IDI1, Isopentenyl-diphosphate Delta-isomerase 1 in Homo sapiens (entries 1 to 231 of 925)

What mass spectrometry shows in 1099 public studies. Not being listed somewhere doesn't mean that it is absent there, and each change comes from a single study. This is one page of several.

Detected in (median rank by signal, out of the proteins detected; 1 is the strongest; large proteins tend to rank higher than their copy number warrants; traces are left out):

* pancreatic stroma | #26 of 2000 (1 study)
* QBI-293 cells | #360 of 7000 (1 study)
* intestinal organoid monolayers (Homo sapiens with microbial community) | #390 of 6300 (1 study)
* neural stem cells | #510 of 8400 (2 studies, 480 to 540)
* SW1463 cells | #560 of 8600 (1 study)
* cultured breast cell line | #530 of 6900 (1 study)
* 2-cell embryo | #500 of 6100 (1 study)
* MDA-MB-415 cells | #410 of 4000 (1 study)
* double-positive cells | #500 of 5800 (1 study)
* CaOV3 cells | #470 of 5000 (1 study)
* NCI-H660 cells | #670 of 9500 (1 study)
* Huh-7 Lunet cells | #370 of 2700 (1 study)
* H1944 cells | #360 of 2700 (1 study)
* germinal vesicle oocytes | #560 of 6000 (1 study)
* stem cell-derived islets | #490 of 4700 (1 study)
* RS4;11 cells | #580 of 5800 (1 study)
* intestinal epithelial cell monolayers | #570 of 5500 (1 study)
* LM3 cells | #570 of 5300 (1 study)
* neurons | #610 of 5800 (1 study)
* HEL92.1.7 cells | #630 of 5800 (1 study)
* bone marrow mesenchymal stem cells | #560 of 4400 (2 studies, 340 to 790)
* telencephalic organoids | #660 of 5900 (1 study)
* prostate cancer cells | #860 of 9600 (1 study)
* OV81.2 cells | #760 of 7200 (1 study)
* HMy2.C1R cells | #790 of 7700 (1 study)
* N/TERT keratinocytes | #620 of 4700 (1 study)
* blastocyst | #700 of 5800 (1 study)
* semen | #390 of 1800 (1 study)
* colon cancer cells | #740 of 6100 (1 study)
* Caco-2 cells | #640 of 4500 (7 studies, 350 to 2500)
* MEL202 R625G-DEG cells | #850 of 7900 (1 study)
* IMR-90 cells | #840 of 7500 (1 study)
* neural progenitor cells | #740 of 5700 (5 studies, 410 to 840)
* bronchial epithelial cells | #730 of 5500 (1 study)
* glioma stem cells | #840 of 7000 (3 studies, 750 to 1200)
* skin organoid epidermis | #860 of 7100 (1 study)
* MOLM-13 cells | #790 of 5800 (3 studies, 710 to 1000)
* EGI-1 cells | #790 of 5800 (1 study)
* HEK293T cells (Homo sapiens with Severe acute respiratory syndrome coronavirus 2) | #760 of 5200 (1 study)
* bronchial epithelial cells (Homo sapiens with Severe acute respiratory syndrome-related coronavirus) | #790 of 5400 (1 study)
* SU-DIPGXIII cells | #550 of 2600 (1 study)
* primary hepatocytes | #770 of 4900 (3 studies, 620 to 970)
* CD8+ CAR-T cells | #880 of 6400 (1 study)
* iPSC-derived myoblasts | #840 of 5700 (1 study)
* bronchial epithelial cells (Homo sapiens with Severe acute respiratory syndrome coronavirus 2) | #820 of 5400 (1 study)
* ventricular zone | #570 of 2600 (1 study)
* HPNE cells | #780 of 4900 (1 study)
* SD-1 cells | #840 of 5700 (1 study)
* cervical squamous cell carcinoma cells | #900 of 6300 (1 study)
* pancreatic β-like cell spheroids | #550 of 2400 (1 study)
* cholangiocytes | #990 of 7500 (1 study)
* MNT-1 cells | #880 of 5800 (2 studies, 650 to 1100)
* pluripotent stem cells | #870 of 5600 (1 study)
* microglia | #990 of 7200 (1 study)
* hepatocyte spheroids | #660 of 3200 (3 studies, 550 to 690)
* HGEK-16 gingival keratinocytes (Homo sapiens with Aggregatibacter actinomycetemcomitans) | #680 of 3300 (1 study)
* HepaRG cells | #560 of 2200 (3 studies, 460 to 820)
* adipocytes | #660 of 3000 (1 study)
* A2780 cells | #1000 of 7300 (3 studies, 490 to 1600)
* BT-474 cells | #920 of 5800 (4 studies, 460 to 2400)
* THP-1 macrophages (Homo sapiens with Vaccinia virus) | #1000 of 7200 (1 study)
* KG-1a cells | #930 of 6000 (1 study)
* ME-1 cells | #920 of 5800 (1 study)
* granulosa cells | #770 of 4000 (4 studies, 580 to 1200)
* ML-2 cells | #930 of 5800 (1 study)
* 293T cells (Homo sapiens with Severe acute respiratory syndrome coronavirus 2) | #1100 of 7600 (1 study)
* JeKo-1 cells | #910 of 5500 (1 study)
* HPAC cells | #800 of 4300 (2 studies, 800 to 810)
* epidermal keratinocytes | #450 of 1300 (1 study)
* keratinocytes | #790 of 4100 (4 studies, 730 to 920)
* Ramos cells | #840 of 4500 (5 studies, 520 to 1500)
* HGEK-16 gingival keratinocytes (Homo sapiens with Aggregatibacter aphrophilus) | #720 of 3300 (1 study)
* KG-1 cells | #970 of 6000 (1 study)
* A549-hACE2 cells | #1000 of 6700 (1 study)
* HGEK-16 gingival keratinocytes (Homo sapiens with Aggregatibacter aphrophilus with Aggregatibacter actinomycetemcomitans) | #730 of 3300 (1 study)
* glioblastoma stem cells | #750 of 3400 (1 study)
* HepAD38 cells | #850 of 4400 (1 study)
* LX-2 cells | #1100 of 7300 (2 studies, 900 to 1300)
* Calu-3 cells (Homo sapiens with Severe acute respiratory syndrome coronavirus 2) | #1100 of 7400 (4 studies, 400 to 1600)
* HT-1080 cells | #880 of 4600 (4 studies, 760 to 2200)
* BEAS-2B cells | #660 of 2500 (3 studies, 360 to 2100)
* SK-N-BE(2)-C cells | #900 of 4700 (1 study)
* COR-L24 cells | #1200 of 8500 (1 study)
* Jurkat cells | #1000 of 5900 (18 studies, middle half 760 to 1300)
* pancreatic duct-like organoids | #950 of 5200 (2 studies, 900 to 1000)
* Flp-In 293 cells | #1200 of 7700 (1 study)
* SNU-C5 cells (Homo sapiens with Escherichia coli) | #1300 of 9100 (1 study)
* A549-ACE2 cells (Homo sapiens with Severe acute respiratory syndrome-related coronavirus) | #1000 of 5700 (1 study)
* SET-2 cells | #1000 of 5900 (1 study)
* 92-1 cells | #740 of 2900 (1 study)
* JHOC-5 cells | #1100 of 6900 (2 studies, 880 to 1400)
* NLF cells | #820 of 3600 (1 study)
* colorectal cancer organoids | #940 of 4600 (4 studies, 560 to 1500)
* A549-hACE2 cells (Homo sapiens with Severe acute respiratory syndrome coronavirus 2) | #1100 of 6700 (1 study)
* seminal plasma | #390 of 780 (1 study)
* A549-ACE2 cells | #1000 of 5700 (3 studies, 940 to 2900)
* SK-MEL-239 cells | #950 of 4700 (1 study)
* OCI-AML2 cells | #1100 of 6100 (1 study)
* GP2d cells | #1100 of 6200 (1 study)
* prostate tumor orthograft (Homo sapiens with Mus musculus) | #760 of 3000 (1 study)
* A549-ACE2 cells (Homo sapiens with Severe acute respiratory syndrome coronavirus 2) | #1100 of 5700 (3 studies, 1000 to 3000)
* BeWo b30 cells | #890 of 4000 (1 study)
* iPSC-derived neuronal cells | #1200 of 7600 (1 study)
* CFPAC-1 cells | #670 of 2300 (1 study)
* stem cell-derived cerebral organoids | #1100 of 5600 (1 study)
* Flp-In T-REx 293 cells | #1300 of 8300 (1 study)
* NBL-S cells | #890 of 3900 (1 study)
* SNU-C5 cells | #1300 of 8000 (1 study)
* OKF6/TERT1 cells | #920 of 4100 (1 study)
* lymphoma cell lines | #1400 of 9100 (1 study)
* MCF-7 cells | #980 of 4600 (31 studies, middle half 740 to 1300)
* OVCAR-3 cells | #1400 of 8700 (2 studies, 690 to 2000)
* osteoblasts | #1200 of 7100 (1 study)
* Kasumi-1 cells | #1000 of 5000 (2 studies, 720 to 1400)
* endothelial colony forming cells | #1300 of 8300 (1 study)
* HFFF-TERT fibroblasts | #1200 of 6900 (2 studies, 840 to 1600)
* Huh7 cells | #1300 of 7400 (9 studies, middle half 1100 to 2200)
* T47D cells | #970 of 4300 (8 studies, middle half 850 to 1200)
* liver spheroids | #900 of 3700 (2 studies, 710 to 1100)
* MCF10A cells | #1100 of 5600 (9 studies, middle half 960 to 1500)
* MelJuSo cells | #1200 of 6700 (1 study)
* HFF-1 cells | #1100 of 5400 (3 studies, 1000 to 3100)
* iPSC-derived neurons | #1200 of 6800 (6 studies, 640 to 2400)
* Calu-3 cells | #1300 of 7400 (2 studies, 820 to 1800)
* HEK293 Flp-In cells | #1400 of 8400 (1 study)
* LS1034 cells | #1300 of 7900 (1 study)
* OE33 cells | #1000 of 4600 (2 studies, 760 to 1300)
* organotypic epidermis | #1300 of 6700 (1 study)
* SNU-387 cells | #1200 of 6300 (2 studies, 600 to 1800)
* OMM2.5 cells | #890 of 3400 (1 study)
* PL-21 cells | #1200 of 5700 (1 study)
* enteroids | #1200 of 6300 (1 study)
* pluripotent stem cell-derived neurons | #990 of 4100 (1 study)
* Huh1 cells | #1200 of 5900 (2 studies, 750 to 1600)
* U937 cells | #1200 of 5800 (5 studies, 920 to 1500)
* SNU-475 cells | #500 of 1000 (1 study)
* neural stem cell spheroids | #810 of 2600 (1 study)
* SCaBER cells | #1200 of 5400 (1 study)
* cerebral organoids | #1200 of 6100 (7 studies, 420 to 2100)
* iPSC-derived dopaminergic neurons | #1500 of 8800 (1 study)
* Caco-2 cells (Homo sapiens with Severe acute respiratory syndrome coronavirus 2) | #1100 of 5100 (4 studies, 690 to 1800)
* iPSC-derived cortical neurons | #1200 of 5500 (2 studies, 750 to 1600)
* induced pluripotent stem cells | #1400 of 7200 (19 studies, middle half 1100 to 1800)
* LS174T cells | #1100 of 4700 (2 studies)
* choroid plexus organoids | #1300 of 6300 (1 study)
* retinal pigment epithelium | #1400 of 7100 (1 study)
* hCMEC/D3 cells | #1200 of 5500 (2 studies, 1100 to 1300)
* mammary epithelial and breast cancer cell lines | #1100 of 4300 (1 study)
* C1R cells | #770 of 2200 (1 study)
* HCC1937 cells | #1000 of 4100 (1 study)
* BxPC-3 cells | #950 of 3400 (2 studies)
* cancer cell lines | #1400 of 6900 (2 studies, 890 to 1800)
* SK-MEL-2 cells | #1300 of 6600 (1 study)
* MM6 cells | #1300 of 5900 (1 study)
* HCT-15 cells | #1300 of 5900 (2 studies, 810 to 1700)
* ChiPS4 cells | #1000 of 3900 (1 study)
* LS180 cells | #1700 of 11000 (1 study)
* CD4+ CAR-T cells | #1200 of 5100 (1 study)
* MOLT-4 cells | #1200 of 5600 (2 studies, 1200 to 1300)
* HAP1 cells | #1400 of 7000 (12 studies, middle half 1100 to 1800)
* iPSC-derived neural cells | #1500 of 8300 (1 study)
* NIH:OVCAR-3 cells | #1200 of 4900 (1 study)
* iPSC-derived astrocytes (Homo sapiens with JC polyomavirus) | #1500 of 7600 (1 study)
* MEG-01 cells | #1400 of 7300 (2 studies, 1100 to 1800)
* frontal lobe | #920 of 3000 (1 study)
* hepatocytes | #1000 of 3500 (7 studies, 780 to 1600)
* SK-MEL-147 cells | #1500 of 8000 (1 study)
* NT2-D1 cells | #1200 of 4800 (1 study)
* MV4-11 cells | #1400 of 6300 (6 studies, 420 to 1700)
* OCI-AML3 cells | #1200 of 5100 (2 studies, 1100 to 1400)
* THP-1 cells | #1300 of 5900 (13 studies, middle half 1200 to 1700)
* iPSC-derived cardiomyocyte differentiation culture | #1100 of 4400 (1 study)
* A549 cells (Homo sapiens with Influenza B virus) | #1200 of 5300 (1 study)
* 293T cells | #1300 of 5400 (2 studies, 1200 to 1300)
* IGROV1 cells | #1200 of 5200 (1 study)
* DLD-1 cells | #1200 of 4600 (7 studies, 460 to 1400)
* Capan-2 cells | #1000 of 3700 (2 studies, 700 to 1400)
* osteosarcoma cells | #1500 of 7100 (1 study)
* Huh7 xenograft tumor (Homo sapiens with Mus musculus) | #1200 of 4400 (1 study)
* low-density neutrophils | #990 of 3200 (1 study)
* T24 cells | #1200 of 4400 (4 studies, 580 to 1700)
* embryoid bodies | #1500 of 7200 (1 study)
* HBEC3-KT cells | #1200 of 4600 (1 study)
* lentoid bodies | #1600 of 8700 (1 study)
* Ewing sarcoma cells | #1500 of 7300 (1 study)
* NALM-6 cells | #1600 of 8100 (1 study)
* HepG2 cells | #1300 of 5800 (21 studies, middle half 1000 to 1900)
* DU145 cells | #1400 of 6200 (2 studies, 840 to 1900)
* OCI-AML5 cells | #1300 of 5900 (1 study)
* HFFF-TERT fibroblasts (Homo sapiens with human cytomegalovirus) | #1300 of 5800 (1 study)
* luminal progenitor cells | #1400 of 5800 (1 study)
* bronchoalveolar lavage fluid | #760 of 1800 (1 study)
* A673 cells | #1400 of 5900 (2 studies, 1100 to 1600)
* iPSC-derived midbrain dopaminergic neurons | #1500 of 6800 (2 studies, 580 to 2400)
* PEO1 cells | #1400 of 6300 (1 study)
* MCF7 and T47D cells | #1500 of 7400 (1 study)
* JJN-3 cells | #1700 of 8400 (1 study)
* Merkel cell carcinoma xenograft tumor (Homo sapiens with Mus musculus) | #1900 of 11000 (1 study)
* LGG275 astrocytoma cells | #1300 of 5300 (1 study)
* HEK293T cells | #1300 of 5500 (41 studies, middle half 980 to 1900)
* OCI cells | #970 of 2900 (1 study)
* cortical neurons | #840 of 2200 (1 study)
* trophectoderm-like cells | #1700 of 8600 (1 study)
* endothelial cells | #1200 of 4300 (1 study)
* Mono-Mac-6 cells | #1400 of 6000 (1 study)
* Huh7 cells (Homo sapiens with Severe acute respiratory syndrome coronavirus 2) | #1400 of 5900 (2 studies, 980 to 1900)
* skin-derived mast cells | #1200 of 4100 (1 study)
* MRC-5 cells (Homo sapiens with Simian adenovirus Y25 with Severe acute respiratory syndrome coronavirus 2) | #1400 of 5900 (1 study)
* OPM-2 cells | #1700 of 8100 (1 study)
* Huh7 cells (Homo sapiens with SARS coronavirus) | #1500 of 6500 (1 study)
* Panc 10.05 cells | #1400 of 5500 (1 study)
* LUHMES cells | #1300 of 4700 (2 studies, 850 to 1800)
* A549 cells | #1500 of 6300 (27 studies, middle half 1300 to 2400)
* mature monocyte-derived dendritic cells (Homo sapiens with human herpesvirus 2) | #1200 of 3800 (1 study)
* KM12L4a cells | #1400 of 5600 (1 study)
* limbal epithelial stem cells | #1200 of 4100 (1 study)
* H1688 cells | #890 of 2200 (1 study)
* Ishikawa cells | #1400 of 5400 (2 studies)
* MDA-MB-468 cells | #1400 of 5600 (5 studies, 670 to 3300)
* A549 cells (Homo sapiens with Influenza A virus) | #1600 of 7100 (4 studies, 1100 to 2900)
* HT-29 cells | #1600 of 7100 (6 studies, 1200 to 2200)
* Expi293F cells | #1100 of 3400 (1 study)
* HGEK-16 gingival keratinocytes | #1100 of 3100 (1 study)
* RERF-LC-KJ cells | #1100 of 3300 (1 study)
* OVCAR-8 cells | #1500 of 6300 (2 studies, 1100 to 2000)
* PLB-985 cells | #1500 of 5900 (1 study)
* trophoblast stem cells | #1400 of 5200 (2 studies, 1200 to 1600)
* Huh7 cells (Homo sapiens with MERS coronavirus) | #1600 of 6900 (1 study)
* AC16 cells | #1600 of 6500 (2 studies, 1000 to 2100)
* fibroblasts (Homo sapiens with human cytomegalovirus) | #1600 of 6600 (1 study)
* 1BR3-hTERT cells | #1700 of 7400 (1 study)